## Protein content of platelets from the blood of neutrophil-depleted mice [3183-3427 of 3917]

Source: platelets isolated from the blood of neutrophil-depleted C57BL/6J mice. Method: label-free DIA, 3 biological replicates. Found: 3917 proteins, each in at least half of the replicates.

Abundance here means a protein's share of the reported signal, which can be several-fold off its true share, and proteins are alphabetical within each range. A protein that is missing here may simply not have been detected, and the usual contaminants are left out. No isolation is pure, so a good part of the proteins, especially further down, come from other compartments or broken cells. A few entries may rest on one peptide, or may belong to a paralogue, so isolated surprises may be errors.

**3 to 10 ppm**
gene_name,protein,known_location
Abcb1a,ATP-dependent translocase ABCB1,cell membrane and apical cell membrane
Abcb4,Phosphatidylcholine translocator ABCB4,cell membrane and apical cell membrane
Abcd1,ATP-binding cassette sub-family D member 1,peroxisome and mitochondrion
Abr,Active breakpoint cluster region-related protein,cell projection and dendritic spine
Abraxas2,BRISC complex subunit Abraxas 2,cytoplasm and nucleus
Acad8,"Isobutyryl-CoA dehydrogenase, mitochondrial",mitochondrion
Acox3,Peroxisomal acyl-coenzyme A oxidase 3,peroxisome
Adgre1,Adhesion G protein-coupled receptor E1,cell membrane
Adgrg3,Adhesion G protein-coupled receptor G3,cell membrane
Adipoq,Adiponectin,secreted
Adissp,Adipose-secreted signaling protein,secreted
Agfg2,Arf-GAP domain and FG repeat-containing protein 2,
Aldh6a1,"Methylmalonate-semialdehyde/malonate-semialdehyde dehydrogenase [acylating], mitochondrial",mitochondrion
Angptl6,Angiopoietin-related protein 6,secreted
Aox3,Aldehyde oxidase 3,cytoplasm
Ap4e1,AP-4 complex subunit epsilon-1,Golgi
Apbb1ip,Amyloid beta A4 precursor protein-binding family B member 1-interacting protein,cell membrane and cell projection
Arsa,Arylsulfatase A,endoplasmic reticulum and lysosome
Arsb,Arylsulfatase B,lysosome and cell surface
Arsk,Arylsulfatase K,secreted and lysosome
Ascc3,Activating signal cointegrator 1 complex subunit 3,nucleus and cytoplasm
Asgr1,Asialoglycoprotein receptor 1,membrane
Atp1b2,Sodium/potassium-transporting ATPase subunit beta-2,cell membrane
Atp6v0c,V-type proton ATPase 16 kDa proteolipid subunit c,cytoplasmic vesicle and clathrin-coated vesicle membrane
Bag2,BAG family molecular chaperone regulator 2,
Bcap29,B-cell receptor-associated protein 29,endoplasmic reticulum
Bcas3,BCAS3 microtubule associated cell migration factor,nucleus and cytoplasm
Bmp2k,BMP-2-inducible protein kinase,nucleus
Borcs5,BLOC-1-related complex subunit 5,lysosome
Camp,Cathelicidin antimicrobial peptide,secreted and vesicle
Cand2,Cullin-associated NEDD8-dissociated protein 2,nucleus
Cav1,Caveolin-1,Golgi and cell membrane
Ccdc126,Coiled-coil domain-containing protein 126,secreted
Ccdc134,Coiled-coil domain-containing protein 134,endoplasmic reticulum and secreted
Ccdc88a,Girdin,cell membrane and cytoplasm
Ccs,Copper chaperone for superoxide dismutase,cytoplasm
Cd300lb,CMRF35-like molecule 7,cell membrane
Cd34,Hematopoietic progenitor cell antigen CD34,membrane
Cd37,Leukocyte antigen CD37,cell membrane
Cd69,Early activation antigen CD69,cell membrane
Cdh13,Cadherin-13,cell membrane and cytoplasm
Cerk,Ceramide kinase,cytoplasm and cell membrane
Ces2c,Acylcarnitine hydrolase,microsome and endoplasmic reticulum
Ces2e,Pyrethroid hydrolase Ces2e,microsome
Chi3l1,Chitinase-3-like protein 1,secreted and extracellular space
Chn2,Beta-chimaerin,membrane
Ckap4,Cytoskeleton-associated protein 4,endoplasmic reticulum and cell membrane
Ckm,Creatine kinase M-type,cytoplasm
Ckmt2,"Creatine kinase S-type, mitochondrial",mitochondrion
Clcc1,Chloride channel CLIC-like protein 1,endoplasmic reticulum
Clptm1l,Lipid scramblase CLPTM1L,endoplasmic reticulum
Cnnm4,Metal transporter CNNM4,cell membrane
Cnot2,CCR4-NOT transcription complex subunit 2,cytoplasm and nucleus
Cog2,Conserved oligomeric Golgi complex subunit 2,Golgi
Cog4,Conserved oligomeric Golgi complex subunit 4,cytoplasm and cytosol
Cog6,Conserved oligomeric Golgi complex subunit 6,Golgi
Coq5,"2-methoxy-6-polyprenyl-1,4-benzoquinol methylase, mitochondrial",mitochondrion
Coq6,"Ubiquinone biosynthesis monooxygenase COQ6, mitochondrial",mitochondrion and Golgi
Coq9,"Ubiquinone biosynthesis protein COQ9, mitochondrial",mitochondrion
Cox7a1,"Cytochrome c oxidase subunit 7A1, mitochondrial",mitochondrion
Crip2,Cysteine-rich protein 2,
Cryab,Alpha-crystallin B chain,cytoplasm and cytosol
Csf1r,Macrophage colony-stimulating factor 1 receptor,cell membrane
Ctsc,Dipeptidyl peptidase 1,lysosome
Ctse,Cathepsin E,endosome
Cyp2a4/Cyp2a5/Cyp2a12,Cytochrome P450 2A4,endoplasmic reticulum and microsome membrane
Dbt,"Lipoamide acyltransferase component of branched-chain alpha-keto acid dehydrogenase complex, mitochondrial",mitochondrion
Dclk2,Serine/threonine-protein kinase DCLK2,cytoplasm and cytoskeleton
Ddah1,"N(G),N(G)-dimethylarginine dimethylaminohydrolase 1",
Dgke,Diacylglycerol kinase epsilon,membrane and cytoplasm
Dgkh,Diacylglycerol kinase eta,cytoplasm and cell membrane
Dip2b,Disco-interacting protein 2 homolog B,cell projection and dendrite
Dpysl3,Dihydropyrimidinase-related protein 3,cytoplasm and cell projection
Efnb1,Ephrin-B1,cell membrane and membrane raft
Eif1,Eukaryotic translation initiation factor 1,cytoplasm
Elane,Neutrophil elastase,
Emc3,ER membrane protein complex subunit 3,endoplasmic reticulum
F11,Coagulation factor XI,secreted
Fcsk,L-fucose kinase,
Fgr,Tyrosine-protein kinase Fgr,cell membrane and cell projection
Fkbp11,Peptidyl-prolyl cis-trans isomerase FKBP11,membrane
Gbp2,Guanylate-binding protein 2,cytoplasmic vesicle membrane and Golgi
Gfm1,"Elongation factor G, mitochondrial",mitochondrion
Ggct,Gamma-glutamylcyclotransferase,
Gimap4,GTPase IMAP family member 4,cytoplasm and cytosol
Glrx5,"Glutaredoxin-related protein 5, mitochondrial",mitochondrion
Gna11,Guanine nucleotide-binding protein subunit alpha-11,cell membrane and cytoplasm
Gpsm3,G-protein-signaling modulator 3,cytoplasm
Gstm1,Glutathione S-transferase Mu 1,cytoplasm
Gvin1,Interferon-induced very large GTPase 1,cytoplasm and cytosol
Hbs1l,HBS1-like protein,cytoplasm
Hdc,Histidine decarboxylase,
Heg1,Protein HEG homolog 1,cell membrane and cell junction
Hgfac,Hepatocyte growth factor activator serine protease,secreted
Hnrnpm,Heterogeneous nuclear ribonucleoprotein M,nucleus
Hscb,Iron-sulfur cluster co-chaperone protein HscB,cytoplasm and mitochondrion
Ifih1,Interferon-induced helicase C domain-containing protein 1,cytoplasm and nucleus
Ifit1,Antiviral innate immune response effector IFIT1,cytoplasm
Ifit2,Interferon-induced protein with tetratricopeptide repeats 2,cytoplasm and endoplasmic reticulum
Ighv3-6,Ig heavy chain V region 3-6,
Igkc,Immunoglobulin kappa constant,
Il16,Pro-interleukin-16,secreted and cytoplasm
Insr,Insulin receptor,cell membrane and recycling endosome membrane
Ipo11,Importin-11,cytoplasm and nucleus
Ireb2,Iron-responsive element-binding protein 2,cytoplasm
Itgb5,Integrin beta-5,cell membrane
Itpka,Inositol-trisphosphate 3-kinase A,cytoplasm and cytoskeleton
Itpr2,"Inositol 1,4,5-trisphosphate-gated calcium channel ITPR2",endoplasmic reticulum and cytoplasmic vesicle
Jup,Junction plakoglobin,cell junction and adherens junction
Kctd10,BTB/POZ domain-containing adapter for CUL3-mediated RhoA degradation protein 3,nucleus
Kctd12,BTB/POZ domain-containing protein KCTD12,presynaptic cell membrane and postsynaptic cell membrane
Kif3a,Kinesin-like protein KIF3A,cytoplasm and cytoskeleton
Kpna4,Importin subunit alpha-3,cytoplasm and nucleus
Kyat3,Kynurenine--oxoglutarate transaminase 3,
Lipc,Hepatic triacylglycerol lipase,secreted
Lrp1,Prolow-density lipoprotein receptor-related protein 1,cell membrane and membrane
Lsm8,U6 snRNA-associated Sm-like protein LSm8,nucleus
Ly6a,Lymphocyte antigen 6A-2/6E-1,cell membrane
Manba,Beta-mannosidase,lysosome
Map4,Microtubule-associated protein 4,cytoplasm and cytoskeleton
Marcks,Myristoylated alanine-rich C-kinase substrate,cell membrane and cytoplasm
Mcee,"Methylmalonyl-CoA epimerase, mitochondrial",mitochondrion
Mical1,[F-actin]-monooxygenase MICAL1,cytoplasm and cytoskeleton
Mif4gd,MIF4G domain-containing protein,cytoplasm and nucleus
Mpc1,Mitochondrial pyruvate carrier 1,mitochondrion
Mpst,3-mercaptopyruvate sulfurtransferase,cytoplasm and mitochondrion
Mrc2,C-type mannose receptor 2,membrane
Mrpl13,Large ribosomal subunit protein uL13m,mitochondrion
Mrpl58,Large ribosomal subunit protein mL62,mitochondrion
Mtmr6,"Phosphatidylinositol-3,5-bisphosphate 3-phosphatase MTMR6",cytoplasm and endoplasmic reticulum
Myo1g,Unconventional myosin-Ig,cell membrane and cell projection
Ncf2,Neutrophil cytosol factor 2,cytoplasm
Nckap1l,Nck-associated protein 1-like,membrane and cytoplasm
Ndc1,Nucleoporin NDC1,nucleus and nuclear pore complex
Ndufaf4,NADH dehydrogenase [ubiquinone] 1 alpha subcomplex assembly factor 4,mitochondrion and membrane
Nedd4l,E3 ubiquitin-protein ligase NEDD4-like,cytoplasm and Golgi
Nfam1,NFAT activation molecule 1,cell membrane
Npc1,NPC intracellular cholesterol transporter 1,late endosome membrane and lysosome
Nrap,Nebulin-related-anchoring protein,
Nucks1,Nuclear ubiquitous casein and cyclin-dependent kinase substrate 1,nucleus and chromosome
Obp1a,Odorant-binding protein 1a,secreted
Osbpl1a,Oxysterol-binding protein-related protein 1,late endosome
Osbpl8,Oxysterol-binding protein-related protein 8,endoplasmic reticulum and nucleus
Oxsm,"3-oxoacyl-[acyl-carrier-protein] synthase, mitochondrial",mitochondrion
P01864,Ig gamma-2A chain C region secreted form,secreted
P03976,Ig kappa chain V-II region 17S29.1,
P04945,Ig kappa chain V-VI region NQ2-6.1,
P10404,MLV-related proviral Env polyprotein,virion membrane and cell membrane
P18524,Ig heavy chain V region RF,
P18528,Ig heavy chain V region 6.96,
Pag1,Phosphoprotein associated with glycosphingolipid-enriched microdomains 1,cell membrane
Pdzk1ip1,PDZK1-interacting protein 1,apical cell membrane
Pex16,Peroxisomal membrane protein PEX16,peroxisome
Phlda1,Pleckstrin homology-like domain family A member 1,cytoplasm and cytoplasmic vesicle
Pigk,GPI-anchor transamidase,endoplasmic reticulum
Pik3ca,"Phosphatidylinositol 4,5-bisphosphate 3-kinase catalytic subunit alpha isoform",
Pklr,Pyruvate kinase PKLR,
Pla2g7,Platelet-activating factor acetylhydrolase,secreted and extracellular space
Pltp,Phospholipid transfer protein,secreted and nucleus
Plvap,Plasmalemma vesicle-associated protein,cell membrane and membrane
Pnpt1,"Polyribonucleotide nucleotidyltransferase 1, mitochondrial",cytoplasm and mitochondrion
Postn,Periostin,Golgi and secreted
Ppox,Protoporphyrinogen oxidase,mitochondrion
Ppp1r11,E3 ubiquitin-protein ligase PPP1R11,
Proc,Vitamin K-dependent protein C,secreted and Golgi
Prrc2c,Protein PRRC2C,cytoplasm and stress granule
Prx,Periaxin,cell membrane and cell junction
Prxl2a,Peroxiredoxin-like 2A,cytoplasm and secreted
Ptpmt1,Phosphatidylglycerophosphatase and protein-tyrosine phosphatase 1,mitochondrion
Pxmp4,Peroxisomal membrane protein 4,peroxisome
Q8C708,Transmembrane protein C16orf54 homolog,membrane
Q8VE95,UPF0598 protein C8orf82 homolog,
R3hdm2,R3H domain-containing protein 2,nucleus
Rab33b,Ras-related protein Rab-33B,Golgi and preautophagosomal structure membrane
Rab3a,Ras-related protein Rab-3A,cytoplasm and cytosol
Rab43,Ras-related protein Rab-43,cytoplasmic vesicle and phagosome
Rabggtb,Geranylgeranyl transferase type-2 subunit beta,
Ramp2,Receptor activity-modifying protein 2,cell membrane
Rb1cc1,RB1-inducible coiled-coil protein 1,nucleus and cytoplasm
Rbck1,RanBP-type and C3HC4-type zinc finger-containing protein 1,
Rbx1,E3 ubiquitin-protein ligase RBX1,cytoplasm and nucleus
Rcsd1,CapZ-interacting protein,
Rffl,E3 ubiquitin-protein ligase rififylin,cytoplasm and cytosol
Rftn1,Raftlin,cell membrane and cytoplasm
Rgs12,Regulator of G-protein signaling 12,nucleus and cytoplasm
Rgs14,Regulator of G-protein signaling 14,nucleus and pml body
Rictor,Rapamycin-insensitive companion of mTOR,cell membrane and endoplasmic reticulum
Ripor2,Rho family-interacting cell polarization regulator 2,cytoplasm and cytoskeleton
Rnf123,E3 ubiquitin-protein ligase RNF123,cytoplasm
Rnf149,E3 ubiquitin-protein ligase RNF149,membrane
RO60,RNA-binding protein Ro60,cytoplasm
Rpe,Ribulose-phosphate 3-epimerase,
Rpl10,Large ribosomal subunit protein uL16,cytoplasm
Rpl15,Large ribosomal subunit protein eL15,cytoplasm
Rpl37a,Large ribosomal subunit protein eL43,cytoplasm
Rplp1,Large ribosomal subunit protein P1,
Rps24,Small ribosomal subunit protein eS24,cytoplasm and nucleus
Rps26,Small ribosomal subunit protein eS26,cytoplasm and cytosol
Rspry1,RING finger and SPRY domain-containing protein 1,secreted
Rwdd4,RWD domain-containing protein 4,
S100a10,Protein S100-A10,
S100a6,Protein S100-A6,nucleus and cytoplasm
Samsn1,SAM domain-containing protein SAMSN-1,nucleus and cytoplasm
Sars2,"Serine--tRNA ligase, mitochondrial",mitochondrion
Scarf1,Scavenger receptor class F member 1,membrane
Scgb2b20,Secretoglobin family 2B member 20,secreted
Seh1l,Nucleoporin SEH1,chromosome and centromere
Sel1l,Protein sel-1 homolog 1,endoplasmic reticulum
Sele,E-selectin,cell membrane
Serpina10,Protein Z-dependent protease inhibitor,secreted
Serpinf1,Pigment epithelium-derived factor,secreted and melanosome
Sla2,Src-like-adapter 2,cytoplasm and cell membrane
Slc25a42,Mitochondrial coenzyme A transporter SLC25A42,mitochondrion
Slc25a51,Mitochondrial nicotinamide adenine dinucleotide transporter SLC25A51,mitochondrion
Slc2a2,"Solute carrier family 2, facilitated glucose transporter member 2",cell membrane
Slc2a4,"Solute carrier family 2, facilitated glucose transporter member 4",cell membrane and endomembrane system
Slc43a1,Large neutral amino acids transporter small subunit 3,cell membrane and apical cell membrane
Slco1b2,Solute carrier organic anion transporter family member 1B2,cell membrane
Sod2,"Superoxide dismutase [Mn], mitochondrial",mitochondrion
Spns1,Protein spinster homolog 1,lysosome
Stard5,StAR-related lipid transfer protein 5,
Svep1,"Sushi, von Willebrand factor type A, EGF and pentraxin domain-containing protein 1",secreted and nucleus
Tanc2,Protein TANC2,cell projection and dendritic spine
Tardbp,TAR DNA-binding protein 43,nucleus and cytoplasm
Tbc1d17,TBC1 domain family member 17,cytoplasmic vesicle and autophagosome
Tgm2,Protein-glutamine gamma-glutamyltransferase 2,cytoplasm and cytosol
Thbs4,Thrombospondin-4,endoplasmic reticulum and sarcoplasmic reticulum
Tjp1,Tight junction protein 1,cell membrane and cell junction
Tmem115,Transmembrane protein 115,Golgi
Tmem120a,Transmembrane protein 120A,cell membrane and nucleus
Tmem165,Putative divalent cation/proton antiporter TMEM165,Golgi
Tnfaip8,Tumor necrosis factor alpha-induced protein 8,cytoplasm
Tppp,Tubulin polymerization-promoting protein,Golgi and cytoplasm
Trim21,E3 ubiquitin-protein ligase TRIM21,cytoplasm and cytoplasmic vesicle
Triobp,TRIO and F-actin-binding protein,nucleus and cytoplasm
Trnt1,"CCA tRNA nucleotidyltransferase 1, mitochondrial",mitochondrion and cytoplasm
Ttc38,Tetratricopeptide repeat protein 38,
Ttyh3,Protein tweety homolog 3,cell membrane
Ubr3,E3 ubiquitin-protein ligase UBR3,membrane
Vcam1,Vascular cell adhesion protein 1,cell membrane and secreted
Vps54,Vacuolar protein sorting-associated protein 54,Golgi and membrane
Wipi2,WD repeat domain phosphoinositide-interacting protein 2,preautophagosomal structure membrane
Wwox,WW domain-containing oxidoreductase,cytoplasm and nucleus
Zfyve1,Zinc finger FYVE domain-containing protein 1,Golgi and endoplasmic reticulum
Znfx1,NFX1-type zinc finger-containing protein 1,mitochondrion and cytoplasm